Mouse lung versus liver: crude membrane proteome (1 to 240 of 962)

Crude membrane fractions from the lungs and livers of untreated mice were solubilized with detergent and digested with the SP4 glass-bead method, then compared by label-free mass spectrometry. Crude membrane pellets also hold cytosolic and nuclear proteins, so the comparison reflects tissue identity broadly and not only the plasma membrane.

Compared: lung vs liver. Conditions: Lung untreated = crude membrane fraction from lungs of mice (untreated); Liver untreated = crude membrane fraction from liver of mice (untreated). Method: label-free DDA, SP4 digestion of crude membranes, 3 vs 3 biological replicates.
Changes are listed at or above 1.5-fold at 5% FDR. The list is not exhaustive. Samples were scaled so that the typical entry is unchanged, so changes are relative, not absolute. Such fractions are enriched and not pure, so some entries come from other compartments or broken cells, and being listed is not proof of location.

Of 1319 proteins tested, 371 were higher and 591 lower in “Lung untreated” than in “Liver untreated”.

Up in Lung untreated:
Cavin2 (Caveolae-associated protein 2) [Q63918]: 3700-fold, 3/3 agree, q=2e-07; Ahnak (AHNAK nucleoprotein) [E9Q616]: 2800-fold, 3/3 agree, q=9e-07; Fmo2 (Dimethylaniline monooxygenase [N-oxide-forming] 2) [Q8K2I3]: 1300-fold, 3/3 agree, q=7e-07; Fbn1 (Fibrillin-1) [Q61554]: 920-fold, 3/3 agree, q=1e-06; Plvap (Plasmalemma vesicle-associated protein) [Q91VC4]: 660-fold, 3/3 agree, q=5e-07; Ehd2 (EH domain-containing protein 2) [Q8BH64]: 480-fold, 3/3 agree, q=1e-06; Flna (Filamin-A) [Q8BTM8]: 440-fold, 3/3 agree, q=1e-05; Itgb2 (Integrin beta-2) [P11835]: 410-fold, 3/3 agree, q=3e-06; Ehd4 (EH domain-containing protein 4) [Q9EQP2]: 410-fold, 3/3 agree, q=1e-06; Nherf2 (Na(+)/H(+) exchange regulatory cofactor NHE-RF2) [Q9JHL1]: 350-fold, 3/3 agree, q=2e-07; Myo1c (Unconventional myosin-Ic) [Q9WTI7]: 330-fold, 3/3 agree, q=3e-06; Tns1 (Tensin-1) [E9Q0S6]: 320-fold, 3/3 agree, q=8e-05; Supt5h (Transcription elongation factor SPT5) [O55201]: 300-fold, 3/3 agree, q=4e-05; Col6a1 (Collagen alpha-1(VI) chain) [Q04857]: 290-fold, 3/3 agree, q=4e-06; Iqgap1 (Ras GTPase-activating-like protein IQGAP1) [Q9JKF1]: 260-fold, 3/3 agree, q=9e-06; Acsbg1 [A0A1B0GSX6]: 250-fold, 3/3 agree, q=5e-07; Cyp4b1 (Cytochrome P450 4B1) [Q64462]: 170-fold, 3/3 agree, q=1e-06; Col6a2 (Collagen alpha-2(VI) chain) [Q02788]: 170-fold, 3/3 agree, q=6e-06; Ngp (Neutrophilic granule protein) [O08692]: 160-fold, 3/3 agree, q=1e-05; Dhx9 (ATP-dependent RNA helicase A) [O70133]: 160-fold, 3/3 agree, q=1e-06; Gsn (Gelsolin) [P13020]: 140-fold, 3/3 agree, q=7e-06; Csrp1 (Cysteine and glycine-rich protein 1) [P97315]: 140-fold, 3/3 agree, q=0.001; Cd36 (Platelet glycoprotein 4) [Q08857]: 130-fold, 3/3 agree, q=1e-05; Dync1h1 (Cytoplasmic dynein 1 heavy chain 1) [Q9JHU4]: 130-fold, 3/3 agree, q=1e-06.
Bgn (Biglycan) [P28653]: 120-fold, 3/3 agree, q=8e-06; Lamc1 (Laminin subunit gamma-1) [F8VQJ3]: 110-fold, 3/3 agree, q=4e-06; Steap3 (Metalloreductase STEAP3) [Q8CI59]: 110-fold, 3/3 agree, q=9e-06; Atp2b1 (Plasma membrane calcium-transporting ATPase 1) [G5E829]: 100-fold, 3/3 agree, q=8e-05; Macroh2a1 (Core histone macro-H2A.1) [Q9QZQ8]: 83-fold, 3/3 agree, q=2e-06; Gna13 (Guanine nucleotide-binding protein subunit alpha-13) [P27601]: 74-fold, 3/3 agree, q=5e-06; Plec (Plectin) [Q9QXS1]: 72-fold, 3/3 agree, q=4e-06; Icam1 (Intercellular adhesion molecule 1) [P13597]: 71-fold, 3/3 agree, q=2e-05; Map4 (Microtubule-associated protein 4) [P27546]: 68-fold, 3/3 agree, q=3e-05; Dpysl2 (Dihydropyrimidinase-related protein 2) [O08553]: 68-fold, 3/3 agree, q=5e-05; Hk1 (Hexokinase-1) [P17710]: 67-fold, 3/3 agree, q=5e-05; Tpm4 (Tropomyosin alpha-4 chain) [Q6IRU2]: 64-fold, 3/3 agree, q=4e-06; Glg1 (Golgi apparatus protein 1) [Q61543]: 63-fold, 3/3 agree, q=0.0002; Cemip2 (Cell surface hyaluronidase) [Q5FWI3]: 61-fold, 3/3 agree, q=5e-05; Vim (Vimentin) [P20152]: 53-fold, 3/3 agree, q=3e-07; Slc25a4 (ADP/ATP translocase 1) [P48962]: 48-fold, 3/3 agree, q=0.002; Actn1 (Alpha-actinin-1) [Q7TPR4]: 46-fold, 3/3 agree, q=5e-05; Itih1 (Inter-alpha-trypsin inhibitor heavy chain H1) [Q61702]: 42-fold, 3/3 agree, q=0.0002; Tjp2 (Tight junction protein 2) [Q9Z0U1]: 41-fold, 3/3 agree, q=3e-05; Ak6 (Adenylate kinase isoenzyme 6) [Q8VCP8]: 41-fold, 3/3 agree, q=9e-06; Tjp1 (Zona occludens protein 1) [B9EHJ3]: 41-fold, 3/3 agree, q=0.0005; Hspg2 (Basement membrane-specific heparan sulfate proteoglycan core protein) [E9PZ16]: 40-fold, 3/3 agree, q=3e-05; Agrn (Agrin) [A2ASQ1]: 39-fold, 3/3 agree, q=0.002; Vamp3 (Vesicle-associated membrane protein 3) [P63024]: 38-fold, 3/3 agree, q=2e-05.
Vcl (Vinculin) [Q64727]: 37-fold, 3/3 agree, q=9e-06; Col4a1 (Collagen, type IV, alpha 1) [A0A1B0GSI7]: 36-fold, 3/3 agree, q=2e-06; Nt5e (5'-nucleotidase) [Q61503]: 36-fold, 3/3 agree, q=4e-05; Fermt2 (Fermitin family homolog 2) [Q8CIB5]: 35-fold, 3/3 agree, q=0.0002; Myo1b (Unconventional myosin-Ib) [P46735]: 32-fold, 3/3 agree, q=5e-06; Spg11 (Spatacsin) [Q3UHA3]: 32-fold, 3/3 agree, q=2e-06; Rab8b (Ras-related protein Rab-8B) [P61028]: 30-fold, 3/3 agree, q=4e-06; Nsf (Vesicle-fusing ATPase) [P46460]: 29-fold, 3/3 agree, q=0.0001; Kif5b (Kinesin-1 heavy chain) [Q61768]: 28-fold, 3/3 agree, q=0.0007; Anxa2 (Annexin A2) [P07356]: 28-fold, 3/3 agree, q=9e-07; Coro1c (Coronin-1C) [Q9WUM4]: 27-fold, 3/3 agree, q=1e-05; Sypl1 (Synaptophysin like 1) [D6RFU9]: 25-fold, 3/3 agree, q=2e-06; Msn (Moesin) [P26041]: 25-fold, 3/3 agree, q=2e-07; Anxa1 (Annexin A1) [P10107]: 24-fold, 3/3 agree, q=7e-05; Ece1 (Endothelin-converting enzyme 1) [Q4PZA2]: 24-fold, 3/3 agree, q=3e-05; Alkal1 (ALK and LTK ligand 1) [J3QPP8]: 23-fold, 3/3 agree, q=3e-06; Ctnnd1 (Catenin delta 1) [G3X9V2]: 22-fold, 3/3 agree, q=2e-05; Aqp1 (Aquaporin-1) [Q02013]: 22-fold, 3/3 agree, q=2e-05; Prelp (Prolargin) [Q9JK53]: 21-fold, 3/3 agree, q=2e-05; Gnai2 (Guanine nucleotide-binding protein G(i) subunit alpha-2) [P08752]: 21-fold, 3/3 agree, q=2e-06; Lmnb1 (Lamin-B1) [P14733]: 20-fold, 3/3 agree, q=1e-05; Eng (Endoglin) [Q63961]: 20-fold, 3/3 agree, q=0.0002; Stx7 (Syntaxin-7) [O70439]: 19-fold, 3/3 agree, q=5e-05; Hmgb1 (High mobility group protein B1) [P63158]: 19-fold, 3/3 agree, q=3e-06.
Jup (Junction plakoglobin) [Q02257]: 18-fold, 3/3 agree, q=1e-05; Stxbp3 (Syntaxin-binding protein 3) [Q60770]: 18-fold, 3/3 agree, q=0.0001; Tln1 (Talin-1) [P26039]: 17-fold, 3/3 agree, q=5e-07; Vat1 (Synaptic vesicle membrane protein VAT-1 homolog) [Q62465]: 17-fold, 3/3 agree, q=2e-06; Tmod1 (Tropomodulin-1) [P49813]: 16-fold, 3/3 agree, q=1e-05; Cds2 (Phosphatidate cytidylyltransferase 2) [Q99L43]: 16-fold, 3/3 agree, q=0.0004; Ilk (Scaffold protein ILK) [O55222]: 16-fold, 3/3 agree, q=2e-06; Epb41 (Protein 4.1) [P48193]: 16-fold, 3/3 agree, q=0.0004.

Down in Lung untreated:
Sord (Sorbitol dehydrogenase) [Q64442]: 2200-fold, 3/3 agree, q=3e-07; Hmcn2 (Hemicentin-2) [A2AJ76]: 1300-fold, 3/3 agree, q=5e-07; Ass1 (Argininosuccinate synthase) [P16460]: 1000-fold, 3/3 agree, q=2e-07; Elovl7 (Very long chain fatty acid elongase 7) [Q9D2Y9]: 610-fold, 3/3 agree, q=1e-06; Fah (Fumarylacetoacetase) [P35505]: 490-fold, 2/2 agree, q=0.0002; Aldob (Fructose-bisphosphate aldolase B) [Q91Y97]: 420-fold, 3/3 agree, q=1e-06; Acox1 (Peroxisomal acyl-coenzyme A oxidase 1) [Q9R0H0]: 390-fold, 3/3 agree, q=1e-06; Saa3 (Serum amyloid A-3 protein) [P04918]: 310-fold, 3/3 agree, q=1e-06; Amn (Protein amnionless) [Q99JB7]: 240-fold, 3/3 agree, q=7e-06; Aldh1l1 (Cytosolic 10-formyltetrahydrofolate dehydrogenase) [Q8R0Y6]: 220-fold, 3/3 agree, q=4e-07; Thoc3 (THO complex subunit 3) [Q8VE80]: 210-fold, 3/3 agree, q=9e-07; Cep104 (Centrosomal protein of 104 kDa) [Q80V31]: 180-fold, 3/3 agree, q=3e-06; Hacl1 (2-hydroxyacyl-CoA lyase 1) [Q9QXE0]: 170-fold, 2/2 agree, q=4e-05; Aldh7a1 (Alpha-aminoadipic semialdehyde dehydrogenase) [Q9DBF1]: 160-fold, 3/3 agree, q=2e-06; Sult1a1 (Sulfotransferase) [E9QNL5]: 150-fold, 2/2 agree, q=3e-06; Glul (Glutamine synthetase) [P15105]: 140-fold, 3/3 agree, q=4e-07; Agl (Glycogen debranching enzyme) [F8VPN4]: 130-fold, 3/3 agree, q=5e-05.
Akr1c6 (Estradiol 17 beta-dehydrogenase 5) [P70694]: 130-fold, 2/2 agree, q=0.0002; Slc27a2 (Long-chain fatty acid transport protein 2) [O35488]: 130-fold, 3/3 agree, q=4e-06; Cyp2d26 (Cytochrome P450 2D26) [Q8CIM7]: 120-fold, 3/3 agree, q=9e-07; Pgm1 (Phosphoglucomutase-1) [Q9D0F9]: 120-fold, 3/3 agree, q=2e-06; Ddt (D-dopachrome decarboxylase) [O35215]: 110-fold, 3/3 agree, q=5e-05; Ackr3 (Atypical chemokine receptor 3) [P56485]: 100-fold, 3/3 agree, q=1e-06; Asl (Argininosuccinate lyase) [Q91YI0]: 100-fold, 3/3 agree, q=2e-06; Me1 (NADP-dependent malic enzyme) [P06801]: 87-fold, 3/3 agree, q=1e-06; Gstz1 (Maleylacetoacetate isomerase) [Q9WVL0]: 75-fold, 2/2 agree, q=1e-05; Ppa1 (Inorganic pyrophosphatase) [Q9D819]: 71-fold, 2/2 agree, q=8e-05; Ehhadh (Peroxisomal bifunctional enzyme) [Q9DBM2]: 71-fold, 3/3 agree, q=4e-06; Nipsnap1 (Protein NipSnap homolog 1) [O55125]: 68-fold, 3/3 agree, q=4e-06; Bhmt (Betaine--homocysteine S-methyltransferase 1) [O35490]: 67-fold, 2/2 agree, q=0.002; Rida (2-iminobutanoate/2-iminopropanoate deaminase) [P52760]: 63-fold, 3/3 agree, q=5e-05; Adh1 (Alcohol dehydrogenase 1) [P00329]: 63-fold, 3/3 agree, q=2e-07; Uox (Uricase) [P25688]: 55-fold, 2/2 agree, q=0.0003; Scp2 (Sterol carrier protein 2) [P32020]: 48-fold, 3/3 agree, q=2e-07.
Mtus1 (Microtubule-associated tumor suppressor 1 homolog) [Q5HZI1]: 45-fold, 3/3 agree, q=2e-06; Bphl (Serine hydrolase BPHL) [Q8R164]: 38-fold, 2/2 agree, q=2e-05; Tst (Thiosulfate sulfurtransferase) [P52196]: 35-fold, 2/2 agree, q=9e-06; Kdm6b (Lysine-specific demethylase 6B) [Q5NCY0]: 35-fold, 3/3 agree, q=0.0002; Ugt2b17 (UDP-glucuronosyltransferase 2B17) [P17717]: 34-fold, 3/3 agree, q=0.0002; Acot13 (Acyl-coenzyme A thioesterase 13) [Q9CQR4]: 33-fold, 3/3 agree, q=3e-05; Adk (Adenosine kinase) [P55264]: 31-fold, 2/2 agree, q=8e-05; Sar1b (Small COPII coat GTPase SAR1B) [Q9CQC9]: 28-fold, 2/2 agree, q=5e-05; Tbrg4 (FAST kinase domain-containing protein 4) [Q91YM4]: 28-fold, 3/3 agree, q=2e-05; Akr1a1 (Aldo-keto reductase family 1 member A1) [Q9JII6]: 28-fold, 3/3 agree, q=1e-05; Ugt1a1 (UDP-glucuronosyltransferase 1A1) [Q63886]: 27-fold, 3/3 agree, q=9e-06; Adgrg1 (Adhesion G-protein coupled receptor G1) [Q8K209]: 26-fold, 2/2 agree, q=0.0001; Ahcy (Adenosylhomocysteinase) [P50247]: 26-fold, 3/3 agree, q=2e-07; Aldh9a1 (4-trimethylaminobutyraldehyde dehydrogenase) [Q9JLJ2]: 24-fold, 3/3 agree, q=0.0005; Gulo (L-gulonolactone oxidase) [P58710]: 23-fold, 2/2 agree, q=4e-06; Sod1 (Superoxide dismutase [Cu-Zn]) [P08228]: 23-fold, 3/3 agree, q=3e-06; Aco1 (Cytoplasmic aconitate hydratase) [P28271]: 22-fold, 2/2 agree, q=0.0003.
Nyx (Nyctalopin) [P83503]: 22-fold, 3/3 agree, q=2e-06; Cyp2a12 (Cytochrome P450 2A12) [P56593]: 22-fold, 3/3 agree, q=4e-06; Lap3 (Cytosol aminopeptidase) [Q9CPY7]: 21-fold, 3/3 agree, q=4e-06; Idh1 (Isocitrate dehydrogenase [NADP] cytoplasmic) [O88844]: 21-fold, 3/3 agree, q=9e-07; Gstt3 (Glutathione S-transferase theta-3) [Q99L20]: 20-fold, 2/2 agree, q=9e-05; Brca1 (Breast cancer type 1 susceptibility protein homolog) [P48754]: 20-fold, 3/3 agree, q=9e-05; Ddx39a (ATP-dependent RNA helicase DDX39A) [Q8VDW0]: 20-fold, 3/3 agree, q=0.0006; Cnpy2 (Protein canopy homolog 2) [Q9QXT0]: 19-fold, 3/3 agree, q=3e-05; Eno1 (Alpha-enolase) [P17182]: 19-fold, 3/3 agree, q=1e-06; Stra8 (Stimulated by retinoic acid gene 8 protein) [P70278]: 18-fold, 2/2 agree, q=4e-05; Ugdh (UDP-glucose 6-dehydrogenase) [O70475]: 18-fold, 2/2 agree, q=0.0002; Q9D7E4 (UPF0449 protein C19orf25 homolog): 18-fold, 3/3 agree, q=1e-05; Gsta3 (Glutathione S-transferase A3) [P30115]: 18-fold, 3/3 agree, q=7e-07; Tfap2d (Transcription factor AP-2-delta) [Q91ZK0]: 18-fold, 2/2 agree, q=8e-05; Terf2ip (Telomeric repeat-binding factor 2-interacting protein 1) [Q91VL8]: 18-fold, 3/3 agree, q=2e-06; Cat (Catalase) [P24270]: 18-fold, 3/3 agree, q=2e-07; Aak1 (AP2-associated protein kinase 1) [Q3UHJ0]: 17-fold, 3/3 agree, q=1e-05.
Iigp1 (Interferon-inducible GTPase 1) [Q9QZ85]: 17-fold, 3/3 agree, q=3e-05; Pm20d1 (N-fatty-acyl-amino acid synthase/hydrolase PM20D1) [Q8C165]: 16-fold, 3/3 agree, q=2e-06; Btbd7 (BTB/POZ domain-containing protein 7) [Q8CFE5]: 16-fold, 3/3 agree, q=8e-06; Pgk1 (Phosphoglycerate kinase 1) [P09411]: 16-fold, 3/3 agree, q=1e-05; Cox6b1 (Cytochrome c oxidase subunit 6B1) [P56391]: 15-fold, 3/3 agree, q=2e-06; Stk38 (Serine/threonine-protein kinase 38) [Q91VJ4]: 14-fold, 3/3 agree, q=1e-05; Etfb (Electron transfer flavoprotein subunit beta) [Q9DCW4]: 14-fold, 3/3 agree, q=1e-05; Mcl1 (Induced myeloid leukemia cell differentiation protein Mcl-1 homolog) [P97287]: 13-fold, 3/3 agree, q=1e-06; Tada2a (Transcriptional adapter 2-alpha) [Q8CHV6]: 13-fold, 3/3 agree, q=2e-05; Cryz (Quinone oxidoreductase) [P47199]: 13-fold, 2/2 agree, q=5e-05; Or5p54 (Olfactory receptor 5P54) [Q8VFC9]: 13-fold, 3/3 agree, q=8e-06; Ndrg2 (Protein NDRG2) [Q9QYG0]: 13-fold, 3/3 agree, q=2e-06.

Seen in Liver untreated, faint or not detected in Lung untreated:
Cimip2c (Ciliary microtubule inner protein 2C) [Q9DAS2]: 3/3 replicates; Chtf8 (Chromosome transmission fidelity protein 8 homolog) [P0CG15]: 3/3 replicates; Rdh7 (Retinol dehydrogenase 7) [O88451]: 3/3 replicates; Mat1a (S-adenosylmethionine synthase isoform type-1) [Q91X83]: 3/3 replicates; Gnmt (Glycine N-methyltransferase) [Q9QXF8]: 3/3 replicates; Cse1l (Exportin-2) [Q9ERK4]: 3/3 replicates; Cyp2e1 (Cytochrome P450 2E1) [Q05421]: 3/3 replicates; Cyp3a11 (Cytochrome P450 3A11) [Q64459]: 3/3 replicates; Ugt2b34 (UDP-glucuronosyltransferase) [Q8K154]: 3/3 replicates; Heatr9 (Protein HEATR9) [Q5QNV8]: 3/3 replicates; Tmt1b (Thiol S-methyltransferase TMT1B) [Q9DD20]: 3/3 replicates; Tmem205 (Transmembrane protein 205) [Q91XE8]: 3/3 replicates; Aadac (Arylacetamide deacetylase) [Q99PG0]: 3/3 replicates; Qdpr (Dihydropteridine reductase) [Q8BVI4]: 3/3 replicates; Aspdh (Aspartate dehydrogenase domain-containing protein) [Q9DCQ2]: 3/3 replicates; Aldh8a1 (2-aminomuconic semialdehyde dehydrogenase) [Q8BH00]: 3/3 replicates; Tkfc (Triokinase/FMN cyclase) [Q8VC30]: 3/3 replicates; Mtarc1 (Mitochondrial amidoxime-reducing component 1) [Q9CW42]: 3/3 replicates; Adck1 (AarF domain-containing protein kinase 1) [Q9D0L4]: 3/3 replicates; Ireb2 (Iron-responsive element-binding protein 2) [Q811J3]: 3/3 replicates; Gulp1 (PTB domain-containing engulfment adapter protein 1) [Q8K2A1]: 3/3 replicates; Uroc1 (Urocanate hydratase) [Q8VC12]: 3/3 replicates; Pbld1 (Phenazine biosynthesis-like domain-containing protein 1) [Q9DCG6]: 3/3 replicates; Aadacl4fm1 (Arylacetamide deacetylase-like 4 family member 1) [Q8BM81]: 3/3 replicates.
Hal (Histidine ammonia-lyase) [P35492]: 3/3 replicates; Stard10 (START domain-containing protein 10) [Q9JMD3]: 3/3 replicates; Cyp2c37 (Cytochrome P450 2C37) [P56654]: 3/3 replicates; Ugt2b1 (UDP-glucuronosyltransferase) [Q8R084]: 3/3 replicates; Kmo (Kynurenine 3-monooxygenase) [Q91WN4]: 3/3 replicates; Ces1 (Liver carboxylesterase 1) [Q8VCC2]: 3/3 replicates; Glo1 (Lactoylglutathione lyase) [Q9CPU0]: 3/3 replicates; Slc25a15 (Mitochondrial ornithine transporter 1) [Q9WVD5]: 3/3 replicates; Cth (Cystathionine gamma-lyase) [Q8VCN5]: 3/3 replicates; Pah (Phenylalanine-4-hydroxylase) [P16331]: 3/3 replicates; Cog4 (Conserved oligomeric Golgi complex subunit 4) [Q8R1U1]: 3/3 replicates; Mpc1 (Mitochondrial pyruvate carrier 1) [P63030]: 3/3 replicates; Il17ra (Interleukin-17 receptor A) [Q60943]: 3/3 replicates; Pdzk1 (Na(+)/H(+) exchange regulatory cofactor NHE-RF3) [Q9JIL4]: 3/3 replicates; Ugt2b36 (UDP-glucuronosyltransferase) [Q3UEP4]: 3/3 replicates; Gzf1 (GDNF-inducible zinc finger protein 1) [Q4VBD9]: 3/3 replicates; Mif (Macrophage migration inhibitory factor) [P34884]: 3/3 replicates; Akr1d1 (Aldo-keto reductase family 1 member D1) [Q8VCX1]: 3/3 replicates; Cyp3a13 (Cytochrome P450 3A13) [Q64464]: 3/3 replicates; Taok2 (non-specific serine/threonine protein kinase) [A0A1L1SSV8]: 3/3 replicates; Mctp1 (Multiple C2 and transmembrane domain-containing protein 1) [E9PV86]: 3/3 replicates; Akr1c14 (3-alpha-hydroxysteroid dehydrogenase type 1) [Q91WT7]: 3/3 replicates; Acy3 (N-acyl-aromatic-L-amino acid amidohydrolase (carboxylate-forming)) [Q91XE4]: 3/3 replicates; Sh3bgrl2 (SH3 domain-binding glutamic acid-rich-like protein 2) [Q8BG73]: 3/3 replicates.
Ugt3a2 (UDP-glucuronosyltransferase 3A2) [Q8JZZ0]: 3/3 replicates; Ces2a (Pyrethroid hydrolase Ces2a) [Q8QZR3]: 3/3 replicates; Cyp2b9 (Cytochrome P450 2B9) [P12790]: 3/3 replicates; Pde4dip (Myomegalin) [Q80YT7]: 3/3 replicates; Cbs (Cystathionine beta-synthase) [Q91WT9]: 3/3 replicates; Cyp3a41a (Cytochrome P450 3A41) [Q9JMA7]: 3/3 replicates; Khk (Ketohexokinase) [P97328]: 3/3 replicates; Urah (5-hydroxyisourate hydrolase) [Q9CRB3]: 3/3 replicates; Gpt (Alanine aminotransferase 1) [Q8QZR5]: 3/3 replicates; Acat3 (Acetyl-Coenzyme A acetyltransferase 3) [Q80X81]: 3/3 replicates; Pcyt2 (Ethanolamine-phosphate cytidylyltransferase) [Q922E4]: 3/3 replicates; Ces2e (Pyrethroid hydrolase Ces2e) [Q8BK48]: 3/3 replicates; Aldh1l2 (Mitochondrial 10-formyltetrahydrofolate dehydrogenase) [Q8K009]: 3/3 replicates; Rdh16 (Retinol dehydrogenase 16) [O54909]: 3/3 replicates; Scd1/Scd3/Scd2/… (Acyl-CoA desaturase 1) [P13516]: 3/3 replicates; Acot3 (Acyl-coenzyme A thioesterase 3) [Q9QYR7]: 3/3 replicates; Cyp4a14 (Cytochrome P450 4A14) [O35728]: 3/3 replicates; Txn (Thioredoxin) [P10639]: 3/3 replicates; Cmbl (Carboxymethylenebutenolidase homolog) [Q8R1G2]: 3/3 replicates; Grhpr (Glyoxylate reductase/hydroxypyruvate reductase) [Q91Z53]: 3/3 replicates; Msra (Mitochondrial peptide methionine sulfoxide reductase) [Q9D6Y7]: 3/3 replicates; Pbld2 (Phenazine biosynthesis-like domain-containing protein 2) [Q9CXN7]: 3/3 replicates; Sfxn2 (Sideroflexin-2) [Q925N2]: 3/3 replicates; Slco1b2 (Solute carrier organic anion transporter family member 1B2) [Q9JJL3]: 3/3 replicates.
Epb41l3 (Band 4.1-like protein 3) [Q9WV92]: 3/3 replicates; Gm4952 (Glycine N-acyltransferase-like protein) [Q5FW57]: 3/3 replicates; Grm6 (Metabotropic glutamate receptor 6) [Q5NCH9]: 3/3 replicates; Gcc2 (GRIP and coiled-coil domain-containing protein 2) [Q8CHG3]: 3/3 replicates; Mcfd2 (Multiple coagulation factor deficiency protein 2 homolog) [Q8K5B2]: 3/3 replicates; Abca6 (ATP-binding cassette sub-family A member 6) [Q8K441]: 3/3 replicates; Gck (Hexokinase-4) [P52792]: 3/3 replicates; Slc38a3 (Sodium-coupled neutral amino acid transporter 3) [Q9DCP2]: 3/3 replicates.

Proteins higher in lung include caveolar components (Cavin2, Ehd2, Ahnak), the endothelial protein Plvap, the lung-enriched monooxygenases Fmo2 and Cyp4b1, and matrix proteins such as collagen VI, fibrillin-1 and biglycan. Liver-specific metabolism dominates the other side, with urea-cycle enzymes (Ass1, Asl) lower in lung and Cyp2e1, Cyp3a11, Mat1a and Gnmt not detected in lung. Lung tissue holds many blood and immune cells, and the neutrophil granule protein Ngp reflects this.